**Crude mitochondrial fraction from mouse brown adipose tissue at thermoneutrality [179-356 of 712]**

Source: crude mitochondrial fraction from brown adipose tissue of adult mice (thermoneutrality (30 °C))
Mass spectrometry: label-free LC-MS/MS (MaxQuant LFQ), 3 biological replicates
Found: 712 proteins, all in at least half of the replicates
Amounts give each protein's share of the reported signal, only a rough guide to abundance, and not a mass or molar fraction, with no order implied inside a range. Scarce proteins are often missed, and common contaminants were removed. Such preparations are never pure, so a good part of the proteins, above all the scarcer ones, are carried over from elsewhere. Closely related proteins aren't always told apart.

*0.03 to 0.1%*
Acad8 Isobutyryl-CoA dehydrogenase, mitochondrial; known location: mitochondrion
Acad9 Complex I assembly factor ACAD9, mitochondrial; known location: mitochondrion
Acsf2 Medium-chain acyl-CoA ligase ACSF2, mitochondrial; known location: mitochondrion
Acss1 Acetyl-coenzyme A synthetase 2-like, mitochondrial; known location: mitochondrion
Adhfe1 Hydroxyacid-oxoacid transhydrogenase, mitochondrial; known location: mitochondrion
Afg3l2 Mitochondrial inner membrane m-AAA protease component AFG3L2; known location: mitochondrion
Ak2 Adenylate kinase 2, mitochondrial; known location: mitochondrion
Aldh5a1 Succinate-semialdehyde dehydrogenase, mitochondrial; known location: mitochondrion
Aldoa Fructose-bisphosphate aldolase A; known location: cytoplasm and myofibril
Anxa2 Annexin A2; known location: secreted and extracellular space
Apool MICOS complex subunit Mic27; known location: mitochondrion
Atad3a ATPase family AAA domain-containing protein 3A; known location: mitochondrion
Atp5f1c ATP synthase F(1) complex subunit gamma, mitochondrial; known location: mitochondrion
Atp5f1d ATP synthase F(1) complex subunit delta, mitochondrial; known location: mitochondrion
Atp5me ATP synthase F(0) complex subunit e, mitochondrial; known location: mitochondrion
Atp5mk ATP synthase F(0) complex subunit k, mitochondrial; known location: mitochondrion
Atp5pb ATP synthase peripheral stalk subunit b, mitochondrial; known location: mitochondrion
Auh Methylglutaconyl-CoA hydratase, mitochondrial; known location: mitochondrion
Bckdhb 2-oxoisovalerate dehydrogenase subunit beta, mitochondrial; known location: mitochondrion
Bcl2l13 Bcl-2-like protein 13; known location: mitochondrion
Cat Catalase; known location: peroxisome
Cavin1 Caveolae-associated protein 1; known location: membrane and caveola
Cbr4 3-oxoacyl-[acyl-carrier-protein] reductase; known location: mitochondrion
Cisd3 CDGSH iron-sulfur domain-containing protein 3, mitochondrial; known location: mitochondrion
Coq6 Ubiquinone biosynthesis monooxygenase COQ6, mitochondrial; known location: mitochondrion and Golgi
Dhrs4 Dehydrogenase/reductase SDR family member 4; known location: peroxisome
Echdc1 Ethylmalonyl-CoA decarboxylase; known location: cytoplasm and cytosol
Echdc3 Enoyl-CoA hydratase domain-containing protein 3, mitochondrial; known location: mitochondrion
Eef1a1/Eef1a2 Elongation factor 1-alpha 1; known location: cytoplasm and nucleus
Eno1 Alpha-enolase; known location: cytoplasm and cell membrane
Ephx2 Bifunctional epoxide hydrolase 2; known location: cytoplasm and peroxisome
Gcdh Glutaryl-CoA dehydrogenase, mitochondrial; known location: mitochondrion
Gnas Guanine nucleotide-binding protein G(s) subunit alpha isoforms short; known location: cell membrane
Grpel1 GrpE protein homolog 1, mitochondrial; known location: mitochondrion
Gstk1 Glutathione S-transferase kappa 1; known location: mitochondrion
H2aj/H2ac12/Hist2h2aa1/… Histone H2A.J; known location: nucleus and chromosome
H4c1 Histone H4; known location: nucleus and chromosome
Hint2 Adenosine 5'-monophosphoramidase HINT2; known location: mitochondrion
Hist1h2bp/H2bc12/H2bc3/… Histone H2B type 1-P; known location: nucleus and chromosome
Hk2 Hexokinase-2; known location: mitochondrion and cytoplasm
Hsd17b4 Peroxisomal multifunctional enzyme type 2; known location: peroxisome
Iars2 Isoleucine--tRNA ligase, mitochondrial; known location: mitochondrion
Kgd4 Alpha-ketoglutarate dehydrogenase component 4; known location: mitochondrion
Kyat3 Kynurenine--oxoglutarate transaminase 3
Lap3 Cytosol aminopeptidase; known location: cytoplasm
Ldhd Probable D-lactate dehydrogenase, mitochondrial; known location: mitochondrion
Maob Amine oxidase [flavin-containing] B; known location: mitochondrion
Mgst1 Microsomal glutathione S-transferase 1; known location: endoplasmic reticulum and mitochondrion
Micos10 MICOS complex subunit Mic10; known location: mitochondrion
Micos13 MICOS complex subunit MIC13; known location: mitochondrion
Mpc1 Mitochondrial pyruvate carrier 1; known location: mitochondrion
Mrpl12 Large ribosomal subunit protein bL12m; known location: mitochondrion
Mtch2 Mitochondrial carrier homolog 2; known location: mitochondrion
Ndufb3 NADH dehydrogenase [ubiquinone] 1 beta subcomplex subunit 3; known location: mitochondrion
Ndufb6 NADH dehydrogenase [ubiquinone] 1 beta subcomplex subunit 6; known location: mitochondrion
Ndufc2 NADH dehydrogenase [ubiquinone] 1 subunit C2; known location: mitochondrion
Ndufs7 NADH dehydrogenase [ubiquinone] iron-sulfur protein 7, mitochondrial; known location: mitochondrion
Ndufs8 NADH dehydrogenase [ubiquinone] iron-sulfur protein 8, mitochondrial; known location: mitochondrion
Nipsnap2 Protein NipSnap homolog 2; known location: mitochondrion and cytoplasm
Pdk4 [Pyruvate dehydrogenase (acetyl-transferring)] kinase isozyme 4, mitochondrial; known location: mitochondrion
Plin4 Perilipin-4; known location: cell membrane and cytoplasm
Ppa2 Inorganic pyrophosphatase 2, mitochondrial; known location: mitochondrion
Psap Prosaposin; known location: secreted and lysosome
Ptges2 Prostaglandin E synthase 2; known location: Golgi and nucleus
Rmdn1 Regulator of microtubule dynamics protein 1; known location: cytoplasm and cytoskeleton
Scp2 Sterol carrier protein 2; known location: cytoplasm and peroxisome
Sfxn1 Sideroflexin-1; known location: mitochondrion
Slc25a22 Mitochondrial glutamate carrier 1; known location: mitochondrion
Slc25a35 Solute carrier family 25 member 35; known location: mitochondrion
Sptan1 Spectrin alpha chain, non-erythrocytic 1
Vdac3 Non-selective voltage-gated ion channel VDAC3; known location: mitochondrion and membrane

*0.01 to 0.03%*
Abcb8 Mitochondrial potassium channel ATP-binding subunit; known location: mitochondrion
Abhd11 sn-1-specific diacylglycerol lipase ABHD11; known location: mitochondrion
Acaa1a 3-ketoacyl-CoA thiolase A, peroxisomal; known location: peroxisome
Acad11 Acyl-CoA dehydrogenase family member 11; known location: peroxisome and mitochondrion
Acad12 Acyl-Coenzyme A dehydrogenase family, member 12
Acot9/Acot10 Acyl-coenzyme A thioesterase 9, mitochondrial; known location: mitochondrion
Acox1 Peroxisomal acyl-coenzyme A oxidase 1; known location: peroxisome
Acsf3 Malonate--CoA ligase ACSF3, mitochondrial; known location: mitochondrion
Acsm3 Acyl-coenzyme A synthetase ACSM3, mitochondrial; known location: mitochondrion
Acta1/Actc1/Actg2/… Actin, alpha skeletal muscle; known location: cytoplasm and cytoskeleton
Afg1l AFG1-like ATPase; known location: mitochondrion
Ahnak AHNAK nucleoprotein
Akr1b10 aldose reductase
Aldh9a1 4-trimethylaminobutyraldehyde dehydrogenase; known location: cytoplasm and cytosol
Anxa6 Annexin A6; known location: cytoplasm and melanosome
Aoc3 Amine oxidase [copper-containing] 3; known location: cell membrane
Atp1a2 Sodium/potassium-transporting ATPase subunit alpha-2; known location: membrane and cell membrane
Atp5mf ATP synthase F(0) complex subunit f, mitochondrial; known location: mitochondrion
Atp5mg ATP synthase F(0) complex subunit g, mitochondrial; known location: mitochondrion
Atp5pf ATP synthase peripheral stalk subunit F6, mitochondrial; known location: mitochondrion
Bphl Serine hydrolase BPHL; known location: mitochondrion
Bsg Basigin; known location: cell membrane and photoreceptor inner segment
Ca3 Carbonic anhydrase 3; known location: cytoplasm
Calr Calreticulin; known location: endoplasmic reticulum and cytoplasm
Chchd6 MICOS complex subunit Mic25; known location: mitochondrion
Chdh Choline dehydrogenase, mitochondrial; known location: mitochondrion
Clpp ATP-dependent Clp protease proteolytic subunit, mitochondrial; known location: mitochondrion
Clpx ATP-dependent clpX-like chaperone, mitochondrial; known location: mitochondrion
Cmc1 COX assembly mitochondrial protein homolog; known location: mitochondrion
Coasy Bifunctional coenzyme A synthase; known location: cytoplasm and mitochondrion
Coq10a Coenzyme Q-binding protein COQ10 homolog B, mitochondrial
Coq3 Ubiquinone biosynthesis O-methyltransferase, mitochondrial; known location: mitochondrion
Coq5 2-methoxy-6-polyprenyl-1,4-benzoquinol methylase, mitochondrial; known location: mitochondrion
Coq7 NADPH-dependent 3-demethoxyubiquinone 3-hydroxylase, mitochondrial; known location: mitochondrion
Cox7a2l Cytochrome c oxidase subunit 7A2-like, mitochondrial; known location: mitochondrion
Ctsf Cathepsin F; known location: lysosome
Cyb5a Cytochrome b5; known location: endoplasmic reticulum and microsome membrane
Cyb5r3 NADH-cytochrome b5 reductase 3; known location: endoplasmic reticulum and mitochondrion
Dbi Acyl-CoA-binding protein; known location: endoplasmic reticulum and Golgi
Dnaja3 DnaJ homolog subfamily A member 3, mitochondrial; known location: mitochondrion and cytoplasm
Ehd1 EH domain-containing protein 1; known location: recycling endosome membrane and early endosome membrane
Etfrf1 Electron transfer flavoprotein regulatory factor 1; known location: mitochondrion
Fahd1 Oxaloacetate tautomerase FAHD1, mitochondrial; known location: mitochondrion and cytoplasm
Fam162a Protein FAM162A; known location: mitochondrion
Fdxr NADPH:adrenodoxin oxidoreductase, mitochondrial; known location: mitochondrion
Fis1 Mitochondrial fission 1 protein; known location: mitochondrion and peroxisome
Gapdh Glyceraldehyde-3-phosphate dehydrogenase; known location: cytoplasm and cytosol
Gcsh Glycine cleavage system H protein, mitochondrial; known location: mitochondrion
Gfm1 Elongation factor G, mitochondrial; known location: mitochondrion
Glod4 Glyoxalase domain-containing protein 4; known location: mitochondrion
Glrx5 Glutaredoxin-related protein 5, mitochondrial; known location: mitochondrion
Gnb2 Guanine nucleotide-binding protein G(I)/G(S)/G(T) subunit beta-2; known location: cytoplasm and perinuclear region
Gpx4 Phospholipid hydroperoxide glutathione peroxidase GPX4; known location: mitochondrion and cytoplasm
H1-2 Histone H1.2; known location: nucleus and chromosome
Hmgcl Hydroxymethylglutaryl-CoA lyase, mitochondrial; known location: mitochondrion and peroxisome
Hsp90ab1 Heat shock protein HSP 90-beta; known location: cytoplasm and melanosome
Hsp90b1 Endoplasmin; known location: endoplasmic reticulum and sarcoplasmic reticulum lumen
Hspa8 Heat shock cognate 71 kDa protein; known location: cytoplasm and melanosome
Isca2 Iron-sulfur cluster assembly 2 homolog, mitochondrial; known location: mitochondrion
Lipe Hormone-sensitive lipase; known location: cell membrane and membrane
Lypla1 Acyl-protein thioesterase 1; known location: cytoplasm and cell membrane
Mlycd Malonyl-CoA decarboxylase, mitochondrial; known location: cytoplasm and mitochondrion
Mrps23 Small ribosomal subunit protein mS23; known location: mitochondrion
Mtatp8 ATP synthase F(0) complex subunit 8; known location: mitochondrion
Mtx1 Metaxin-1; known location: mitochondrion
Myl1 Myosin light chain 1/3, skeletal muscle isoform
Naxe NAD(P)H-hydrate epimerase; known location: mitochondrion and secreted
Nit2 Omega-amidase NIT2; known location: cytoplasm
Nme2 Nucleoside diphosphate kinase B; known location: cytoplasm and cell projection
Oat Ornithine aminotransferase, mitochondrial; known location: mitochondrion
Ociad1 OCIA domain-containing protein 1; known location: endosome
Pdia3 Protein disulfide-isomerase A3; known location: endoplasmic reticulum and melanosome
Pdk1 [Pyruvate dehydrogenase (acetyl-transferring)] kinase isozyme 1, mitochondrial; known location: mitochondrion
Pitrm1 Presequence protease, mitochondrial; known location: mitochondrion
Pmpca Mitochondrial-processing peptidase subunit alpha; known location: mitochondrion
Ppia Peptidyl-prolyl cis-trans isomerase A; known location: cytoplasm and secreted
Ppif Peptidyl-prolyl cis-trans isomerase F, mitochondrial; known location: mitochondrion
Prdx1 Peroxiredoxin-1; known location: cytoplasm
Prxl2a Peroxiredoxin-like 2A; known location: cytoplasm and secreted
Ptgr3 Prostaglandin reductase-3; known location: peroxisome
Q8VE95 UPF0598 protein C8orf82 homolog
Rab7a Ras-related protein Rab-7a; known location: cytoplasmic vesicle and phagosome membrane
Rmdn3 Regulator of microtubule dynamics protein 3; known location: mitochondrion and cytoplasm
Rtn4ip1 NAD(P)H oxidoreductase RTN4IP1, mitochondrial; known location: mitochondrion
Sdhc Succinate dehydrogenase cytochrome b560 subunit, mitochondrial; known location: mitochondrion
Sdr39u1 Epimerase family protein SDR39U1
Serpinh1 Serpin H1; known location: endoplasmic reticulum
Slc16a1 Monocarboxylate transporter 1; known location: cell membrane and basolateral cell membrane
Slc25a19 Mitochondrial thiamine pyrophosphate carrier; known location: mitochondrion
Slc25a42 Mitochondrial coenzyme A transporter SLC25A42; known location: mitochondrion
Slc4a1 Band 3 anion transport protein; known location: cell membrane and basolateral cell membrane
Sod1 Superoxide dismutase [Cu-Zn]; known location: cytoplasm and nucleus
Sptbn1 Spectrin beta chain, non-erythrocytic 1; known location: cytoplasm and cytoskeleton
Stoml2 Stomatin-like protein 2, mitochondrial; known location: cell membrane and mitochondrion
Tfam Transcription factor A, mitochondrial; known location: mitochondrion and nucleus
Timm13 Mitochondrial import inner membrane translocase subunit Tim13; known location: mitochondrion
Timm50 Mitochondrial import inner membrane translocase subunit TIM50; known location: mitochondrion
Timm9 Mitochondrial import inner membrane translocase subunit Tim9; known location: mitochondrion
Tomm22 Mitochondrial import receptor subunit TOM22 homolog; known location: mitochondrion
Tomm70 Mitochondrial import receptor subunit TOM70; known location: mitochondrion
Tsfm Elongation factor Ts, mitochondrial; known location: mitochondrion
Tst Thiosulfate sulfurtransferase; known location: mitochondrion
Tuba1c/Tuba1a/Tuba1b/… Tubulin alpha-1C chain; known location: cytoplasm and cytoskeleton
Txn2 Thioredoxin, mitochondrial; known location: mitochondrion
Txnrd2 Thioredoxin reductase 2, mitochondrial; known location: mitochondrion
Uba52/Rps27a/Ubb/… Ubiquitin-ribosomal protein eL40 fusion protein; known location: cytoplasm and nucleus
Ywhag 14-3-3 protein gamma; known location: cytoplasm and cytosol